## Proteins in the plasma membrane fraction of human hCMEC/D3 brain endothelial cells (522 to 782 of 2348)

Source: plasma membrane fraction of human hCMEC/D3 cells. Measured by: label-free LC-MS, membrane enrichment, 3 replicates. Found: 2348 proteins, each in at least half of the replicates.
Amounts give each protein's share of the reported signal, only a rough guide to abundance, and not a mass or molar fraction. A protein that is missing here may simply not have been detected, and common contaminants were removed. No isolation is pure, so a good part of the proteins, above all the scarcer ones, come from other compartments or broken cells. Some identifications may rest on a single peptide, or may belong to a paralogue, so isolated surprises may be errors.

TECR (Very-long-chain enoyl-CoA reductase): 0.03%, known location: endoplasmic reticulum; NDUFA5 (NADH dehydrogenase [ubiquinone] 1 alpha subcomplex subunit 5): 0.03%, known location: mitochondrion; RPL31 (Large ribosomal subunit protein eL31): 0.03%, known location: cytoplasm; SET (Protein SET): 0.03%, known location: cytoplasm and cytosol; SPNS1 (Protein spinster homolog 1): 0.03%, known location: lysosome and mitochondrion; SEC11A (Signal peptidase complex catalytic subunit SEC11A): 0.03%, known location: endoplasmic reticulum; NDUFA9 (NADH dehydrogenase [ubiquinone] 1 alpha subcomplex subunit 9, mitochondrial): 0.029%, known location: mitochondrion; HNRNPA1 (Heterogeneous nuclear ribonucleoprotein A1): 0.029%, known location: nucleus and cytoplasm; SAMM50 (Sorting and assembly machinery component 50 homolog): 0.029%, known location: mitochondrion and cytoplasm; RAP1B (Ras-related protein Rap-1b): 0.029%, known location: cell membrane and cytoplasm; RPS7 (Small ribosomal subunit protein eS7): 0.029%, known location: cytoplasm and cytoskeleton.
TPD52L2 (Tumor protein D54): 0.029%; RPL3 (Large ribosomal subunit protein uL3): 0.029%, known location: nucleus and nucleolus; ASAH1 (Acid ceramidase): 0.029%, known location: lysosome and secreted; GNG2 (Guanine nucleotide-binding protein G(I)/G(S)/G(O) subunit gamma-2): 0.029%, known location: cell membrane; GFM1 (Elongation factor G, mitochondrial): 0.029%, known location: mitochondrion; CLIC1 (Chloride intracellular channel protein 1): 0.029%, known location: nucleus and cytoplasm; TUBB4B (Tubulin beta-4B chain): 0.029%, known location: cytoplasm and cytoskeleton; MLEC (Malectin): 0.029%, known location: endoplasmic reticulum; CAT (Catalase): 0.029%, known location: peroxisome; F11R (Junctional adhesion molecule A): 0.029%, known location: cell junction and tight junction; PFKP (ATP-dependent 6-phosphofructokinase, platelet type): 0.029%, known location: cytoplasm.
PPA2 (Inorganic pyrophosphatase 2, mitochondrial): 0.028%, known location: mitochondrion; HSPB1 (Heat shock protein beta-1): 0.028%, known location: cytoplasm and nucleus; ATP6AP1 (V-type proton ATPase subunit S1): 0.028%, known location: endoplasmic reticulum and cytoplasmic vesicle; PLS3 (Plastin-3): 0.028%, known location: cytoplasm; NDUFV1 (NADH dehydrogenase [ubiquinone] flavoprotein 1, mitochondrial): 0.028%, known location: mitochondrion; GNAQ (Guanine nucleotide-binding protein G(q) subunit alpha): 0.028%, known location: cell membrane and Golgi; SCAMP3 (Secretory carrier-associated membrane protein 3): 0.028%, known location: membrane; HCCS (Holocytochrome c-type synthase): 0.028%, known location: mitochondrion and membrane; EPHX1 (Epoxide hydrolase 1): 0.028%, known location: microsome membrane and endoplasmic reticulum; WDFY1 (WD repeat and FYVE domain-containing protein 1): 0.028%, known location: early endosome; MACF1 (Microtubule-actin cross-linking factor 1, isoforms 1/2/3/4/5): 0.028%, known location: cytoplasm and cytoskeleton.
PCBP2 (Poly(rC)-binding protein 2): 0.028%, known location: nucleus and cytoplasm; NME2 (Nucleoside diphosphate kinase B): 0.028%, known location: cytoplasm and cell projection; DNAJB11 (DnaJ homolog subfamily B member 11): 0.028%, known location: endoplasmic reticulum; RPS12 (Small ribosomal subunit protein eS12): 0.028%, known location: cytoplasm and nucleus; LRRC8A (Volume-regulated anion channel subunit LRRC8A): 0.028%, known location: cell membrane and lysosome; PDIA5 (Protein disulfide-isomerase A5): 0.027%, known location: endoplasmic reticulum; ERO1A (ERO1-like protein alpha): 0.027%, known location: endoplasmic reticulum and Golgi; MFGE8 (Lactadherin): 0.027%, known location: membrane and secreted; DDX3X (ATP-dependent RNA helicase DDX3X): 0.027%, known location: cell membrane and nucleus; AP1G1 (AP-1 complex subunit gamma-1): 0.027%, known location: Golgi and cytoplasmic vesicle; RPL5 (Large ribosomal subunit protein uL18): 0.027%, known location: cytoplasm and nucleus.
PNPT1 (Polyribonucleotide nucleotidyltransferase 1, mitochondrial): 0.027%, known location: cytoplasm and mitochondrion; FAF2 (FAS-associated factor 2): 0.027%, known location: cytoplasm and lipid droplet; MYADM (Myeloid-associated differentiation marker): 0.026%, known location: membrane; PECAM1 (Platelet endothelial cell adhesion molecule): 0.026%, known location: cell membrane and membrane raft; ABCE1 (ATP-binding cassette sub-family E member 1): 0.026%, known location: cytoplasm and mitochondrion; LETM1 (Mitochondrial proton/calcium exchanger protein): 0.026%, known location: mitochondrion; HLA-C (HLA class I histocompatibility antigen, C alpha chain): 0.026%, known location: cell membrane and endoplasmic reticulum; CLDN11 (Claudin-11): 0.026%, known location: cell junction and tight junction; RAN (GTP-binding nuclear protein Ran): 0.026%, known location: nucleus and cytoplasm; SLC38A1 (Sodium-coupled neutral amino acid symporter 1): 0.026%, known location: cell membrane; YWHAH (14-3-3 protein eta): 0.026%.
FAM3C (Protein FAM3C): 0.025%, known location: secreted and cytoplasmic vesicle; NSDHL (Sterol-4-alpha-carboxylate 3-dehydrogenase, decarboxylating): 0.025%, known location: endoplasmic reticulum and lipid droplet; CHP1 (Calcineurin B homologous protein 1): 0.025%, known location: nucleus and cytoplasm; TMEM192 (Transmembrane protein 192): 0.025%, known location: lysosome and late endosome; TOMM22 (Mitochondrial import receptor subunit TOM22 homolog): 0.025%, known location: mitochondrion; GPX8 (Probable glutathione peroxidase 8): 0.025%, known location: membrane; IARS1 (Isoleucine--tRNA ligase, cytoplasmic): 0.025%, known location: cytoplasm and cytosol; COPG1 (Coatomer subunit gamma-1): 0.025%, known location: cytoplasm and Golgi; CSE1L (Exportin-2): 0.025%, known location: cytoplasm and nucleus; TMEM30A (Cell cycle control protein 50A): 0.025%, known location: membrane and cell membrane; YES1 (Tyrosine-protein kinase Yes): 0.025%, known location: cell membrane and cytoplasm.
RP2 (Protein XRP2): 0.025%, known location: cell membrane and cell projection; CDH5 (Cadherin-5): 0.025%, known location: cell junction and adherens junction; PKP2 (Plakophilin-2): 0.025%, known location: nucleus and cell junction; NMES1 (Normal mucosa of esophagus-specific gene 1 protein): 0.025%, known location: nucleus; UQCRFS1 (Cytochrome b-c1 complex subunit Rieske, mitochondrial): 0.025%, known location: mitochondrion; LIMA1 (LIM domain and actin-binding protein 1): 0.025%, known location: cytoplasm and cell junction; TSFM (Elongation factor Ts, mitochondrial): 0.025%, known location: mitochondrion; PDCD6 (Programmed cell death protein 6): 0.025%, known location: endoplasmic reticulum and cytoplasmic vesicle; MTDH (Protein LYRIC): 0.025%, known location: endoplasmic reticulum and nucleus; DNAJC5 (DnaJ homolog subfamily C member 5): 0.024%, known location: cytoplasm and cytosol; ABHD12 (Lysophosphatidylserine lipase ABHD12): 0.024%, known location: endoplasmic reticulum.
ERP44 (Endoplasmic reticulum resident protein 44): 0.024%, known location: endoplasmic reticulum; SPCS3 (Signal peptidase complex subunit 3): 0.024%, known location: endoplasmic reticulum; GNAI1 (Guanine nucleotide-binding protein G(i) subunit alpha-1): 0.024%, known location: nucleus and cytoplasm; AFG3L2 (Mitochondrial inner membrane m-AAA protease component AFG3L2): 0.024%, known location: mitochondrion; TPM1 (Tropomyosin alpha-1 chain): 0.024%, known location: cytoplasm and cytoskeleton; NECTIN2 (Nectin-2): 0.024%, known location: cell membrane; RPL35A (Large ribosomal subunit protein eL33): 0.024%, known location: cytoplasm; STT3A (Dolichyl-diphosphooligosaccharide--protein glycosyltransferase subunit STT3A): 0.024%, known location: endoplasmic reticulum; TRAP1 (Heat shock protein 75 kDa, mitochondrial): 0.024%, known location: mitochondrion; RPL11 (Large ribosomal subunit protein uL5): 0.023%, known location: nucleus and nucleolus; CD276 (CD276 antigen): 0.023%, known location: membrane.
ARF4 (ADP-ribosylation factor 4): 0.023%, known location: Golgi and membrane; CYRIB (CYFIP-related Rac1 interactor B): 0.023%, known location: membrane and mitochondrion; EIF4A1 (Eukaryotic initiation factor 4A-I): 0.023%, known location: cytoplasm and perinuclear region; SLC29A1 (Equilibrative nucleoside transporter 1): 0.023%, known location: basolateral cell membrane and apical cell membrane; RPS6 (Small ribosomal subunit protein eS6): 0.023%, known location: cytoplasm and nucleus; RPL19 (Large ribosomal subunit protein eL19): 0.023%, known location: cytoplasm; NDUFS2 (NADH dehydrogenase [ubiquinone] iron-sulfur protein 2, mitochondrial): 0.023%, known location: mitochondrion; RPL38 (Large ribosomal subunit protein eL38): 0.023%, known location: cytoplasm; SEPTIN11 (Septin-11): 0.023%, known location: cytoplasm and cytoskeleton; ITPR3 (Inositol 1,4,5-trisphosphate-gated calcium channel ITPR3): 0.023%, known location: endoplasmic reticulum and cytoplasmic vesicle; CPD (Carboxypeptidase D): 0.023%, known location: cell membrane.
ACLY (ATP-citrate synthase): 0.023%, known location: cytoplasm and cytosol; RPS25 (Small ribosomal subunit protein eS25): 0.022%, known location: cytoplasm; NCKAP1 (Nck-associated protein 1): 0.022%, known location: cell membrane and cell projection; GSTK1 (Glutathione S-transferase kappa 1): 0.022%, known location: peroxisome; HNRNPA2B1 (Heterogeneous nuclear ribonucleoproteins A2/B1): 0.022%, known location: nucleus and nucleoplasm; TUBB6 (Tubulin beta-6 chain): 0.022%, known location: cytoplasm and cytoskeleton; OXCT1 (Succinyl-CoA:3-ketoacid coenzyme A transferase 1, mitochondrial): 0.022%, known location: mitochondrion; SEC23A (Protein transport protein Sec23A): 0.022%, known location: cytoplasmic vesicle and copii-coated vesicle membrane; EPRS1 (Bifunctional glutamate/proline--tRNA ligase): 0.022%, known location: cytoplasm and cytosol; NDUFV2 (NADH dehydrogenase [ubiquinone] flavoprotein 2, mitochondrial): 0.022%, known location: mitochondrion; ACAA1 (3-ketoacyl-CoA thiolase, peroxisomal): 0.022%, known location: peroxisome.
ATP5MG (ATP synthase F(0) complex subunit g, mitochondrial): 0.022%, known location: mitochondrion; NPEPPS (Puromycin-sensitive aminopeptidase): 0.022%, known location: cytoplasm and cytosol; RPS23 (Small ribosomal subunit protein uS12): 0.022%, known location: cytoplasm and cytosol; RPS10 (Small ribosomal subunit protein eS10): 0.022%, known location: cytoplasm and nucleus; AKAP12 (A-kinase anchor protein 12): 0.022%, known location: cytoplasm and cell cortex; ERLIN2 (Erlin-2): 0.022%, known location: endoplasmic reticulum; DSTN (Destrin): 0.022%; TACSTD2 (Tumor-associated calcium signal transducer 2): 0.022%, known location: membrane; RDH11 (Retinol dehydrogenase 11): 0.022%, known location: endoplasmic reticulum; NIPSNAP3A (Protein NipSnap homolog 3A): 0.022%, known location: cytoplasm and cytosol; TMEM106B (Transmembrane protein 106B): 0.022%, known location: late endosome membrane and lysosome.
STX12 (Syntaxin-12): 0.022%, known location: endosome membrane and Golgi; CISD1 (CDGSH iron-sulfur domain-containing protein 1): 0.022%, known location: mitochondrion; ERLIN1 (Erlin-1): 0.021%, known location: endoplasmic reticulum; FSCN1 (Fascin): 0.021%, known location: cytoplasm and cytosol; ARL1 (ADP-ribosylation factor-like protein 1): 0.021%, known location: Golgi and membrane; SCRIB (Protein scribble homolog): 0.021%, known location: cell membrane and cell junction; CPT1A (Carnitine O-palmitoyltransferase 1, liver isoform): 0.021%, known location: mitochondrion; SOD1 (Superoxide dismutase [Cu-Zn]): 0.021%, known location: cytoplasm and nucleus; ACOX1 (Peroxisomal acyl-coenzyme A oxidase 1): 0.021%, known location: peroxisome; GNB4 (Guanine nucleotide-binding protein subunit beta-4): 0.021%; STXBP1 (Syntaxin-binding protein 1): 0.021%, known location: cytoplasm and cytosol.
RDX (Radixin): 0.021%, known location: cell membrane and cytoplasm; ACP2 (Lysosomal acid phosphatase): 0.021%, known location: lysosome; ACOT13 (Acyl-coenzyme A thioesterase 13): 0.021%, known location: cytoplasm and cytosol; GLIPR1 (Glioma pathogenesis-related protein 1): 0.021%, known location: membrane; CACYBP (Calcyclin-binding protein): 0.021%, known location: nucleus and cytoplasm; COX6C (Cytochrome c oxidase subunit 6C): 0.021%, known location: mitochondrion; MYDGF (Myeloid-derived growth factor): 0.021%, known location: secreted and endoplasmic reticulum; STT3B (Dolichyl-diphosphooligosaccharide--protein glycosyltransferase subunit STT3B): 0.021%, known location: endoplasmic reticulum; ADAM10 (Disintegrin and metalloproteinase domain-containing protein 10): 0.021%, known location: cell membrane and Golgi; FKBP2 (Peptidyl-prolyl cis-trans isomerase FKBP2): 0.02%, known location: endoplasmic reticulum; PSME1 (Proteasome activator complex subunit 1): 0.02%.
ITGB3 (Integrin beta-3): 0.02%, known location: cell membrane and cell projection; SCAMP4 (Secretory carrier-associated membrane protein 4): 0.02%, known location: membrane; SLC25A12 (Electrogenic aspartate/glutamate antiporter SLC25A12, mitochondrial): 0.02%, known location: mitochondrion; SEC63 (Translocation protein SEC63 homolog): 0.02%, known location: endoplasmic reticulum; MBOAT7 (Membrane-bound acylglycerophosphatidylinositol O-acyltransferase MBOAT7): 0.02%, known location: endoplasmic reticulum; NPC2 (NPC intracellular cholesterol transporter 2): 0.02%, known location: secreted and endoplasmic reticulum; PGRMC1 (Membrane-associated progesterone receptor component 1): 0.02%, known location: microsome membrane and smooth endoplasmic reticulum membrane; DPYSL2 (Dihydropyrimidinase-related protein 2): 0.02%, known location: cytoplasm and cytosol; PALM2AKAP2 (PALM2-AKAP2 fusion protein): 0.02%, known location: apical cell membrane; CAVIN3 (Caveolae-associated protein 3): 0.02%, known location: cytoplasm and membrane; RPL36 (Large ribosomal subunit protein eL36): 0.02%, known location: cytoplasm and cytosol.
RTN3 (Reticulon-3): 0.02%, known location: endoplasmic reticulum and Golgi; TAP1 (Antigen peptide transporter 1): 0.02%, known location: endoplasmic reticulum; SEC61B (Protein transport protein Sec61 subunit beta): 0.02%, known location: endoplasmic reticulum; CISD2 (CDGSH iron-sulfur domain-containing protein 2): 0.019%, known location: endoplasmic reticulum and mitochondrion; NDUFA13 (NADH dehydrogenase [ubiquinone] 1 alpha subcomplex subunit 13): 0.019%, known location: mitochondrion and nucleus; PPP2R1A (Serine/threonine-protein phosphatase 2A 65 kDa regulatory subunit A alpha isoform): 0.019%, known location: cytoplasm and nucleus; PRDX6 (Peroxiredoxin-6): 0.019%, known location: cytoplasm and lysosome; NHERF2 (Na(+)/H(+) exchange regulatory cofactor NHE-RF2): 0.019%, known location: endomembrane system and nucleus; ARF1 (ADP-ribosylation factor 1): 0.019%, known location: Golgi and synapse; MMP14 (Matrix metalloproteinase-14): 0.019%, known location: cell membrane and melanosome; DARS1 (Aspartate--tRNA ligase, cytoplasmic): 0.019%, known location: cytoplasm and cytosol.
GLIPR2 (Golgi-associated plant pathogenesis-related protein 1): 0.019%, known location: Golgi; TMEM33 (Transmembrane protein 33): 0.019%, known location: endoplasmic reticulum and melanosome; CLDN1 (Claudin-1): 0.019%, known location: cell junction and tight junction; MAGT1 (Dolichyl-diphosphooligosaccharide--protein glycosyltransferase subunit MAGT1): 0.019%, known location: cell membrane and endoplasmic reticulum; TSPAN6 (Tetraspanin-6): 0.019%, known location: membrane; RPL23 (Large ribosomal subunit protein uL14): 0.019%, known location: cytoplasm; UQCRB (Cytochrome b-c1 complex subunit 7): 0.019%, known location: mitochondrion; NAP1L1 (Nucleosome assembly protein 1-like 1): 0.019%, known location: nucleus and melanosome; CYB5R1 (NADH-cytochrome b5 reductase 1): 0.019%, known location: membrane; EEA1 (Early endosome antigen 1): 0.019%, known location: cytoplasm and early endosome membrane; GSTP1 (Glutathione S-transferase P): 0.019%, known location: cytoplasm and mitochondrion.
DHX9 (ATP-dependent RNA helicase A): 0.019%, known location: nucleus and nucleoplasm; MACROD1 (ADP-ribose glycohydrolase MACROD1): 0.019%, known location: nucleus; RPS17 (Small ribosomal subunit protein eS17): 0.019%, known location: cytoplasm and nucleus; LAMTOR4 (Ragulator complex protein LAMTOR4): 0.019%, known location: lysosome; PTGES3 (Prostaglandin E synthase 3): 0.019%, known location: cytoplasm; ABCD3 (ATP-binding cassette sub-family D member 3): 0.019%, known location: peroxisome; RAB8B (Ras-related protein Rab-8B): 0.019%, known location: cell membrane and cytoplasmic vesicle; ATP1B1 (Sodium/potassium-transporting ATPase subunit beta-1): 0.019%, known location: cell membrane and apical cell membrane; CDCP1 (CUB domain-containing protein 1): 0.019%, known location: cell membrane and secreted; GLMP (Glycosylated lysosomal membrane protein): 0.019%, known location: lysosome; ATP5MK (ATP synthase F(0) complex subunit k, mitochondrial): 0.019%, known location: mitochondrion.
AP1M1 (AP-1 complex subunit mu-1): 0.018%, known location: Golgi and cytoplasmic vesicle; SLC35B2 (Adenosine 3'-phospho 5'-phosphosulfate transporter 1): 0.018%, known location: Golgi; ATP6V1F (V-type proton ATPase subunit F): 0.018%, known location: cytoplasmic vesicle and secretory vesicle; TM9SF4 (Transmembrane 9 superfamily member 4): 0.018%, known location: membrane and Golgi; GARS1 (Glycine--tRNA ligase): 0.018%, known location: cytoplasm and cell projection; LASP1 (LIM and SH3 domain protein 1): 0.018%, known location: cytoplasm and cell cortex; RPL26 (Large ribosomal subunit protein uL24): 0.018%, known location: cytoplasm; SLC12A4 (Solute carrier family 12 member 4): 0.018%, known location: cell membrane; SLIRP (SRA stem-loop-interacting RNA-binding protein, mitochondrial): 0.018%, known location: mitochondrion and nucleus; DCBLD2 (Discoidin, CUB and LCCL domain-containing protein 2): 0.018%, known location: membrane; TMCO1 (Calcium load-activated calcium channel): 0.018%, known location: endoplasmic reticulum and Golgi.
ATP5ME (ATP synthase F(0) complex subunit e, mitochondrial): 0.018%, known location: mitochondrion; STIP1 (Stress-induced-phosphoprotein 1): 0.018%, known location: cytoplasm and nucleus; ARPC3 (Actin-related protein 2/3 complex subunit 3): 0.018%, known location: cytoplasm and cytoskeleton; IPO5 (Importin-5): 0.018%, known location: cytoplasm and nucleus; CAPZA2 (F-actin-capping protein subunit alpha-2): 0.018%; LARS1 (Leucine--tRNA ligase, cytoplasmic): 0.018%, known location: cytoplasm; ECI1 (Enoyl-CoA delta isomerase 1, mitochondrial): 0.018%, known location: mitochondrion; COLGALT1 (Procollagen galactosyltransferase 1): 0.018%, known location: endoplasmic reticulum; TXN2 (Thioredoxin, mitochondrial): 0.017%, known location: mitochondrion; FIS1 (Mitochondrial fission 1 protein): 0.017%, known location: mitochondrion and peroxisome; RPS9 (Small ribosomal subunit protein uS4): 0.017%, known location: cytoplasm and nucleus.
EIF2S3 (Eukaryotic translation initiation factor 2 subunit 3): 0.017%, known location: cytoplasm and cytosol; P2RX4 (P2X purinoceptor 4): 0.017%, known location: cell membrane and lysosome; PLIN3 (Perilipin-3): 0.017%, known location: lipid droplet and endosome membrane; SYTL4 (Synaptotagmin-like protein 4): 0.017%, known location: membrane and cell membrane; PTGES2 (Prostaglandin E synthase 2): 0.017%, known location: Golgi and cytoplasm; MT-ATP6 (ATP synthase F(0) complex subunit a): 0.017%, known location: mitochondrion; STMN1 (Stathmin): 0.017%, known location: cytoplasm and cytoskeleton; SACM1L (Phosphatidylinositol-3-phosphatase SAC1): 0.017%, known location: endoplasmic reticulum and Golgi; RAB18 (Ras-related protein Rab-18): 0.017%, known location: endoplasmic reticulum and Golgi; HSPA4 (Heat shock 70 kDa protein 4): 0.017%, known location: cytoplasm; RPS20 (Small ribosomal subunit protein uS10): 0.017%, known location: cytoplasm.
TRAM1 (Translocating chain-associated membrane protein 1): 0.017%, known location: endoplasmic reticulum; HP1BP3 (Heterochromatin protein 1-binding protein 3): 0.017%, known location: nucleus and chromosome; HMGCL (Hydroxymethylglutaryl-CoA lyase, mitochondrial): 0.017%, known location: mitochondrion and peroxisome; GRN (Progranulin): 0.017%, known location: secreted and lysosome; ALDH6A1 (Methylmalonate-semialdehyde/malonate-semialdehyde dehydrogenase [acylating], mitochondrial): 0.017%, known location: mitochondrion; TMED9 (Transmembrane emp24 domain-containing protein 9): 0.017%, known location: endoplasmic reticulum and Golgi; DLG1 (Disks large homolog 1): 0.017%, known location: cell membrane and basolateral cell membrane; PSMA2 (Proteasome subunit alpha type-2): 0.016%, known location: cytoplasm and nucleus; MDH1 (Malate dehydrogenase, cytoplasmic): 0.016%, known location: cytoplasm and cytosol; STXBP2 (Syntaxin-binding protein 2): 0.016%; SLC1A4 (Neutral amino acid transporter A): 0.016%, known location: membrane and melanosome.
DIABLO (Diablo IAP-binding mitochondrial protein): 0.016%, known location: mitochondrion and cytoplasm; SCARB1 (Scavenger receptor class B member 1): 0.016%, known location: cell membrane and membrane; NDUFA10 (NADH dehydrogenase [ubiquinone] 1 alpha subcomplex subunit 10, mitochondrial): 0.016%, known location: mitochondrion; DAP3 (Small ribosomal subunit protein mS29): 0.016%, known location: mitochondrion; FERMT2 (Fermitin family homolog 2): 0.016%, known location: cytoplasm and cell cortex; PTPN1 (Tyrosine-protein phosphatase non-receptor type 1): 0.016%, known location: endoplasmic reticulum; MAP4 (Microtubule-associated protein 4): 0.016%, known location: cytoplasm and cytoskeleton; EEF1D (Elongation factor 1-delta): 0.016%, known location: nucleus; COPB2 (Coatomer subunit beta'): 0.016%, known location: cytoplasm and cytosol; TXN (Thioredoxin): 0.016%, known location: nucleus and cytoplasm; PPP1CA (Serine/threonine-protein phosphatase PP1-alpha catalytic subunit): 0.016%, known location: cytoplasm and nucleus.
MEAK7 (MTOR-associated protein MEAK7): 0.016%, known location: membrane and cytoplasm; KIF5B (Kinesin-1 heavy chain): 0.016%, known location: cytoplasm and cytoskeleton; MTHFD2 (Bifunctional methylenetetrahydrofolate dehydrogenase/cyclohydrolase, mitochondrial): 0.016%, known location: mitochondrion; TMEM165 (Putative divalent cation/proton antiporter TMEM165): 0.016%, known location: Golgi; GSN (Gelsolin): 0.016%, known location: cytoplasm and cytoskeleton; RAB13 (Ras-related protein Rab-13): 0.016%, known location: cell membrane and cytoplasmic vesicle membrane; AGK (Acylglycerol kinase, mitochondrial): 0.016%, known location: mitochondrion; CRIP2 (Cysteine-rich protein 2): 0.016%; G6PD (Glucose-6-phosphate 1-dehydrogenase): 0.016%, known location: cytoplasm and cytosol; TMTC3 (Protein O-mannosyl-transferase TMTC3): 0.016%, known location: membrane and endoplasmic reticulum; RAB8A (Ras-related protein Rab-8A): 0.016%, known location: cell membrane and Golgi.
TIMM50 (Mitochondrial import inner membrane translocase subunit TIM50): 0.016%, known location: mitochondrion and nucleus; GGT5 (Glutathione hydrolase 5 proenzyme): 0.016%, known location: membrane; ARL6IP5 (PRA1 family protein 3): 0.016%, known location: endoplasmic reticulum and cell membrane; RPS11 (Small ribosomal subunit protein uS17): 0.016%, known location: cytoplasm and nucleus; RHOT2 (Mitochondrial Rho GTPase 2): 0.016%, known location: mitochondrion; PSMA5 (Proteasome subunit alpha type-5): 0.016%, known location: cytoplasm and nucleus; ARPC5 (Actin-related protein 2/3 complex subunit 5): 0.016%, known location: cytoplasm and cytoskeleton; NUCB2 (Nucleobindin-2): 0.015%, known location: Golgi and membrane.